# I79_006739 – 60S ribosomal protein L4 in Cricetulus griseus [G3H8N3]

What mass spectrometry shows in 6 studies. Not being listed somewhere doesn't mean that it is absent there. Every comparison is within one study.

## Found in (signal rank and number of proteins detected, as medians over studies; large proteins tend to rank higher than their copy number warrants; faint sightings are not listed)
- CHO-K1GS cells  rank 220 of 4700 (1 study)
- CHO-K1 cells  rank 180 of 3000 (5 studies, 58 to 480)

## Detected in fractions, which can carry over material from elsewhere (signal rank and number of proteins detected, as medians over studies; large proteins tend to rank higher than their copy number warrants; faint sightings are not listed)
- CHO cells, subcellular fractions pooled  rank 72 of 4600 (1 study)

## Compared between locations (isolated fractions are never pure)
- Cricetulus griseus CHO-K1 cells | small extracellular vesicles vs microvesicles, late death phase | quantified only in MV late death (n=2)
- Cricetulus griseus CHO-K1 cells | small extracellular vesicles vs soluble host cell protein, late death phase | quantified only in HCP late death (n=2)